Title: PRPF31 (Pre-mRNA processing factor 31), Chlorocebus sabaeus [A0A0D9S5I9]

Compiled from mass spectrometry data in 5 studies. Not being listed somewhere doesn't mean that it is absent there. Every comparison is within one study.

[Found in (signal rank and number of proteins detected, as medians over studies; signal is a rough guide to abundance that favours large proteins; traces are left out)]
- COS-7 cells: rank 1200 of 7900 (1 study)
- Vero E6 cells (Chlorocebus sabaeus with Severe acute respiratory syndrome coronavirus 2): rank 940 of 4300 (4 studies, 720 to 1000)
- Vero E6 cells: rank 1200 of 5100 (2 studies, 800 to 1500)